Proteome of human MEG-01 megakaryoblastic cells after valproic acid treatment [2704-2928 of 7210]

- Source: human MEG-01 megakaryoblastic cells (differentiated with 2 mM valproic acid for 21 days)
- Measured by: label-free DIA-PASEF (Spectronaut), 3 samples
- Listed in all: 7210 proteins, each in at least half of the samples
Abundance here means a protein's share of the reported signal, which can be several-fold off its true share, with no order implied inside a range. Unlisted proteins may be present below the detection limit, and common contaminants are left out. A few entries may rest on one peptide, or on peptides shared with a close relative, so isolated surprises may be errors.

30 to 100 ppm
- ABAT (4-aminobutyrate aminotransferase, mitochondrial) [P80404]
- ABHD5 (1-acylglycerol-3-phosphate O-acyltransferase ABHD5) [Q8WTS1]
- ABL1 (Tyrosine-protein kinase ABL1) [P00519]
- ACAD8 (Isobutyryl-CoA dehydrogenase, mitochondrial) [Q9UKU7]
- ACOT1 (Acyl-coenzyme A thioesterase 1) [Q86TX2]
- ADISSP (Adipose-secreted signaling protein) [Q9GZN8]
- ADSL (Adenylosuccinate lyase) [P30566]
- ALAD (Delta-aminolevulinic acid dehydratase) [P13716]
- ANAPC4 (Anaphase-promoting complex subunit 4) [Q9UJX5]
- APPL1 (DCC-interacting protein 13-alpha) [Q9UKG1]
- ASAP1 (Arf-GAP with SH3 domain, ANK repeat and PH domain-containing protein 1) [Q9ULH1]
- ATP1B1 (Sodium/potassium-transporting ATPase subunit beta-1) [P05026]
- ATP6V0C (V-type proton ATPase 16 kDa proteolipid subunit c) [P27449]
- ATRIP (ATR-interacting protein) [Q8WXE1]
- ATXN2 (Ataxin-2) [Q99700]
- BABAM1 (BRISC and BRCA1-A complex member 1) [Q9NWV8]
- BMP2K (BMP-2-inducible protein kinase) [Q9NSY1]
- CBX8 (Chromobox protein homolog 8) [Q9HC52]
- CCDC25 (Coiled-coil domain-containing protein 25) [Q86WR0]
- CDC40 (Pre-mRNA-processing factor 17) [O60508]
- CFDP1 (Craniofacial development protein 1) [Q9UEE9]
- CHMP6 (Charged multivesicular body protein 6) [Q96FZ7]
- CHURC1 (Protein Churchill) [Q8WUH1]
- CLCN7 (H(+)/Cl(-) exchange transporter 7) [P51798]
- CMSS1 (Protein CMSS1) [Q9BQ75]
- COIL (Coilin) [P38432]
- COQ9 (Ubiquinone biosynthesis protein COQ9, mitochondrial) [O75208]
- COX20 (Cytochrome c oxidase assembly protein COX20, mitochondrial) [Q5RI15]
- CPS1 (Carbamoyl-phosphate synthase [ammonia], mitochondrial) [P31327]
- CSNK1A1 (Casein kinase I isoform alpha) [P48729]
- CSTF1 (Cleavage stimulation factor subunit 1) [Q05048]
- CTIF (CBP80/20-dependent translation initiation factor) [O43310]
- DAPK1 (Death-associated protein kinase 1) [P53355]
- DBNL (Drebrin-like protein) [Q9UJU6]
- DCAF13 (DDB1- and CUL4-associated factor 13) [Q9NV06]
- DCPS (m7GpppX diphosphatase) [Q96C86]
- DCTN3 (Dynactin subunit 3) [O75935]
- DCTN4 (Dynactin subunit 4) [Q9UJW0]
- DCUN1D3 (DCN1-like protein 3) [Q8IWE4]
- DDRGK1 (DDRGK domain-containing protein 1) [Q96HY6]
- DDX10 (Probable ATP-dependent RNA helicase DDX10) [Q13206]
- DGAT1 (Diacylglycerol O-acyltransferase 1) [O75907]
- DMAC2L (ATP synthase subunit s, mitochondrial) [Q99766]
- DNAJB4 (DnaJ homolog subfamily B member 4) [Q9UDY4]
- DNAJC1 (DnaJ homolog subfamily C member 1) [Q96KC8]
- DOK3 (Docking protein 3) [Q7L591]
- DPP9 (Dipeptidyl peptidase 9) [Q86TI2]
- DUSP23 (Dual specificity protein phosphatase 23) [Q9BVJ7]
- DYNC1LI2 (Cytoplasmic dynein 1 light intermediate chain 2) [O43237]
- EIF1AY (Eukaryotic translation initiation factor 1A, Y-chromosomal) [O14602]
- EML2 (Echinoderm microtubule-associated protein-like 2) [O95834]
- ENG (Endoglin) [P17813]
- ETV6 (Transcription factor ETV6) [P41212]
- EXOSC2 (Exosome complex component RRP4) [Q13868]
- F5 (Coagulation factor V) [P12259]
- FAM3C (Protein FAM3C) [Q92520]
- FAM50A (Protein FAM50A) [Q14320]
- FDX1 (Adrenodoxin, mitochondrial) [P10109]
- FKBP7 (Peptidyl-prolyl cis-trans isomerase FKBP7) [Q9Y680]
- FNTA (Protein farnesyltransferase/geranylgeranyltransferase type-1 subunit alpha) [P49354]
- FUNDC2 (FUN14 domain-containing protein 2) [Q9BWH2]
- FYCO1 (FYVE and coiled-coil domain-containing protein 1) [Q9BQS8]
- FYN (Tyrosine-protein kinase Fyn) [P06241]
- GBP4 (Guanylate-binding protein 4) [Q96PP9]
- GCSAML (Germinal center-associated signaling and motility-like protein) [Q5JQS6]
- GDI1 (Rab GDP dissociation inhibitor alpha) [P31150]
- GEMIN2 (Gem-associated protein 2) [O14893]
- GEMIN4 (Gem-associated protein 4) [P57678]
- GFM2 (Ribosome-releasing factor 2, mitochondrial) [Q969S9]
- GFPT1 (Glutamine--fructose-6-phosphate aminotransferase [isomerizing] 1) [Q06210]
- GIPC1 (PDZ domain-containing protein GIPC1) [O14908]
- GMPR2 (GMP reductase 2) [Q9P2T1]
- GOLGA8M (Golgin subfamily A member 8M) [H3BSY2]
- GOLPH3 (Golgi phosphoprotein 3) [Q9H4A6]
- GOSR1 (Golgi SNAP receptor complex member 1) [O95249]
- GPSM3 (G-protein-signaling modulator 3) [Q9Y4H4]
- GRSF1 (G-rich sequence factor 1) [Q12849]
- HDGFL3 (Hepatoma-derived growth factor-related protein 3) [Q9Y3E1]
- HEBP2 (Heme-binding protein 2) [Q9Y5Z4]
- HECTD1 (E3 ubiquitin-protein ligase HECTD1) [Q9ULT8]
- HGH1 (Protein HGH1 homolog) [Q9BTY7]
- HINT2 (Adenosine 5'-monophosphoramidase HINT2) [Q9BX68]
- HLA-DPA1 (HLA class II histocompatibility antigen, DP alpha 1 chain) [P20036]
- HMGCL (Hydroxymethylglutaryl-CoA lyase, mitochondrial) [P35914]
- HSD17B11 (Estradiol 17-beta-dehydrogenase 11) [Q8NBQ5]
- HTT (Huntingtin) [P42858]
- IFI27L2 (Interferon alpha-inducible protein 27-like protein 2) [Q9H2X8]
- ILVBL (2-hydroxyacyl-CoA lyase 2) [A1L0T0]
- INPP5K (Inositol polyphosphate 5-phosphatase K) [Q9BT40]
- IPO9 (Importin-9) [Q96P70]
- KDSR (3-ketodihydrosphingosine reductase) [Q06136]
- LACTB (Serine beta-lactamase-like protein LACTB, mitochondrial) [P83111]
- LDB1 (LIM domain-binding protein 1) [Q86U70]
- LEO1 (RNA polymerase-associated protein LEO1) [Q8WVC0]
- LIG3 (DNA ligase 3) [P49916]
- LIN28B (Protein lin-28 homolog B) [Q6ZN17]
- LIN7C (Protein lin-7 homolog C) [Q9NUP9]
- LSM8 (U6 snRNA-associated Sm-like protein LSm8) [O95777]
- LTN1 (E3 ubiquitin-protein ligase listerin) [O94822]
- LXN (Latexin) [Q9BS40]
- LYSMD2 (LysM and putative peptidoglycan-binding domain-containing protein 2) [Q8IV50]
- M6PR (Cation-dependent mannose-6-phosphate receptor) [P20645]
- MAIP1 (m-AAA protease-interacting protein 1, mitochondrial) [Q8WWC4]
- MAN2C1 (Alpha-mannosidase 2C1) [Q9NTJ4]
- MAP3K20 (Mitogen-activated protein kinase kinase kinase 20) [Q9NYL2]
- MAPK14 (Mitogen-activated protein kinase 14) [Q16539]
- MAPT (Microtubule-associated protein tau) [P10636]
- MARCHF5 (E3 ubiquitin-protein ligase MARCHF5) [Q9NX47]
- MB21D2 (Nucleotidyltransferase MB21D2) [Q8IYB1]
- ME3 (NADP-dependent malic enzyme, mitochondrial) [Q16798]
- MIPEP (Mitochondrial intermediate peptidase) [Q99797]
- MOB2 (MOB kinase activator 2) [Q70IA6]
- MOB4 (MOB-like protein phocein) [Q9Y3A3]
- MORC3 (MORC family CW-type zinc finger protein 3) [Q14149]
- MRPL10 (Large ribosomal subunit protein uL10m) [Q7Z7H8]
- MRPL50 (Large ribosomal subunit protein mL50) [Q8N5N7]
- MRPS16 (Small ribosomal subunit protein bS16m) [Q9Y3D3]
- MRPS33 (Small ribosomal subunit protein mS33) [Q9Y291]
- MRPS35 (Small ribosomal subunit protein mS35) [P82673]
- MSI2 (RNA-binding protein Musashi homolog 2) [Q96DH6]
- MT-ATP6 (ATP synthase F(0) complex subunit a) [P00846]
- MTMR6 (Phosphatidylinositol-3,5-bisphosphate 3-phosphatase MTMR6) [Q9Y217]
- MYCBP2 (E3 ubiquitin-protein ligase MYCBP2) [O75592]
- MYCT1 (Myc target protein 1) [Q8N699]
- NAA25 (N-alpha-acetyltransferase 25, NatB auxiliary subunit) [Q14CX7]
- NCDN (Neurochondrin) [Q9UBB6]
- NCOA5 (Nuclear receptor coactivator 5) [Q9HCD5]
- NELFB (Negative elongation factor B) [Q8WX92]
- NFYB (Nuclear transcription factor Y subunit beta) [P25208]
- NIBAN1 (Protein Niban 1) [Q9BZQ8]
- NLN (Neurolysin, mitochondrial) [Q9BYT8]
- NPLOC4 (Nuclear protein localization protein 4 homolog) [Q8TAT6]
- OGA (Protein O-GlcNAcase) [O60502]
- OGT (UDP-N-acetylglucosamine--peptide N-acetylglucosaminyltransferase 110 kDa subunit) [O15294]
- P3H1 (Prolyl 3-hydroxylase 1) [Q32P28]
- P4HA1 (Prolyl 4-hydroxylase subunit alpha-1) [P13674]
- PACS1 (Phosphofurin acidic cluster sorting protein 1) [Q6VY07]
- PBDC1 (Protein PBDC1) [Q9BVG4]
- PDK3 ([Pyruvate dehydrogenase (acetyl-transferring)] kinase isozyme 3, mitochondrial) [Q15120]
- PEF1 (Peflin) [Q9UBV8]
- PFN3 (Profilin-3) [P60673]
- PGP (Glycerol-3-phosphate phosphatase) [A6NDG6]
- PGPEP1 (Pyroglutamyl-peptidase 1) [Q9NXJ5]
- PIGT (GPI-anchor transamidase component PIGT) [Q969N2]
- PLCH1 (1-phosphatidylinositol 4,5-bisphosphate phosphodiesterase eta-1) [Q4KWH8]
- PLP2 (Proteolipid protein 2) [Q04941]
- PLS1 (Plastin-1) [Q14651]
- PMM2 (Phosphomannomutase 2) [O15305]
- POLDIP2 (Polymerase delta-interacting protein 2) [Q9Y2S7]
- POLDIP3 (Polymerase delta-interacting protein 3) [Q9BY77]
- POLR1A (DNA-directed RNA polymerase I subunit RPA1) [O95602]
- POLR1F (DNA-directed RNA polymerase I subunit RPA43) [Q3B726]
- POLR2E (DNA-directed RNA polymerases I, II, and III subunit RPABC1) [P19388]
- PPFIBP1 (Liprin-beta-1) [Q86W92]
- PPIL1 (Peptidyl-prolyl cis-trans isomerase-like 1) [Q9Y3C6]
- PPIL3 (Peptidyl-prolyl cis-trans isomerase-like 3) [Q9H2H8]
- PPP2R5D (Serine/threonine-protein phosphatase 2A 56 kDa regulatory subunit delta isoform) [Q14738]
- PPP6R3 (Serine/threonine-protein phosphatase 6 regulatory subunit 3) [Q5H9R7]
- PRPS2 (Ribose-phosphate pyrophosphokinase 2) [P11908]
- PRUNE1 (Exopolyphosphatase PRUNE1) [Q86TP1]
- PSMB7 (Proteasome subunit beta type-7) [Q99436]
- PSME4 (Proteasome activator complex subunit 4) [Q14997]
- PTP4A2 (Protein tyrosine phosphatase type IVA 2) [Q12974]
- PUM1 (Pumilio homolog 1) [Q14671]
- QTRT1 (Queuine tRNA-ribosyltransferase catalytic subunit 1) [Q9BXR0]
- RALGAPB (Ral GTPase-activating protein subunit beta) [Q86X10]
- RANBP9 (Ran-binding protein 9) [Q96S59]
- RBM42 (RNA-binding protein 42) [Q9BTD8]
- REPS1 (RalBP1-associated Eps domain-containing protein 1) [Q96D71]
- RFC3 (Replication factor C subunit 3) [P40938]
- RFC4 (Replication factor C subunit 4) [P35249]
- RMDN1 (Regulator of microtubule dynamics protein 1) [Q96DB5]
- RNF20 (E3 ubiquitin-protein ligase BRE1A) [Q5VTR2]
- ROCK1 (Rho-associated protein kinase 1) [Q13464]
- RPF1 (Ribosome production factor 1) [Q9H9Y2]
- RPL26L1 (Ribosomal protein uL24-like) [Q9UNX3]
- RPP30 (Ribonuclease P protein subunit p30) [P78346]
- RPS6KB2 (Ribosomal protein S6 kinase beta-2) [Q9UBS0]
- RPTOR (Regulatory-associated protein of mTOR) [Q8N122]
- RRP7A (Ribosomal RNA-processing protein 7 homolog A) [Q9Y3A4]
- RSF1 (Remodeling and spacing factor 1) [Q96T23]
- RTN2 (Reticulon-2) [O75298]
- SCAMP2 (Secretory carrier-associated membrane protein 2) [O15127]
- SEPTIN6 (Septin-6) [Q14141]
- SERPINC1 (Antithrombin-III) [P01008]
- SH3BGRL2 (SH3 domain-binding glutamic acid-rich-like protein 2) [Q9UJC5]
- SLC25A13 (Electrogenic aspartate/glutamate antiporter SLC25A13, mitochondrial) [Q9UJS0]
- SLC30A9 (Proton-coupled zinc antiporter SLC30A9, mitochondrial) [Q6PML9]
- SMAD1 (Mothers against decapentaplegic homolog 1) [Q15797]
- SMIM1 (Small integral membrane protein 1) [B2RUZ4]
- SMIM12 (Small integral membrane protein 12) [Q96EX1]
- SMPDL3B (Acid sphingomyelinase-like phosphodiesterase 3b) [Q92485]
- SNF8 (Vacuolar-sorting protein SNF8) [Q96H20]
- SRRM1 (Serine/arginine repetitive matrix protein 1) [Q8IYB3]
- ST3GAL1 (CMP-N-acetylneuraminate-beta-galactosamide-alpha-2,3-sialyltransferase 1) [Q11201]
- STAT2 (Signal transducer and activator of transcription 2) [P52630]
- STK10 (Serine/threonine-protein kinase 10) [O94804]
- TBC1D13 (TBC1 domain family member 13) [Q9NVG8]
- TBC1D17 (TBC1 domain family member 17) [Q9HA65]
- TBC1D4 (TBC1 domain family member 4) [O60343]
- TDRKH (Tudor and KH domain-containing protein) [Q9Y2W6]
- TFIP11 (Tuftelin-interacting protein 11) [Q9UBB9]
- TLE3 (Transducin-like enhancer protein 3) [Q04726]
- TMEM163 (Transmembrane protein 163) [Q8TC26]
- TMEM192 (Transmembrane protein 192) [Q8IY95]
- TMT1A (Thiol S-methyltransferase TMT1A) [Q9H8H3]
- TRAFD1 (TRAF-type zinc finger domain-containing protein 1) [O14545]
- TRAPPC6B (Trafficking protein particle complex subunit 6B) [Q86SZ2]
- TRIR (Telomerase RNA component interacting RNase) [Q9BQ61]
- TSNAX (Translin-associated protein X) [Q99598]
- UBA5 (Ubiquitin-like modifier-activating enzyme 5) [Q9GZZ9]
- UBAC1 (Ubiquitin-associated domain-containing protein 1) [Q9BSL1]
- UBE4A (Ubiquitin conjugation factor E4 A) [Q14139]
- UBL5 (Ubiquitin-like protein 5) [Q9BZL1]
- UBR1 (E3 ubiquitin-protein ligase UBR1) [Q8IWV7]
- UHRF2 (E3 ubiquitin-protein ligase UHRF2) [Q96PU4]
- UQCC1 (Ubiquinol-cytochrome c reductase complex assembly factor 1) [Q9NVA1]
- UQCC2 (Ubiquinol-cytochrome c reductase complex assembly factor 2) [Q9BRT2]
- VIPAS39 (Spermatogenesis-defective protein 39 homolog) [Q9H9C1]
- VWF (von Willebrand factor) [P04275]
- WASHC2A (WASH complex subunit 2A) [Q641Q2]
- WDR82 (WD repeat-containing protein 82) [Q6UXN9]
- XAB2 (Pre-mRNA-splicing factor SYF1) [Q9HCS7]
- ZNF593 (Zinc finger protein 593) [O00488]
- ZPR1 (Zinc finger protein ZPR1) [O75312]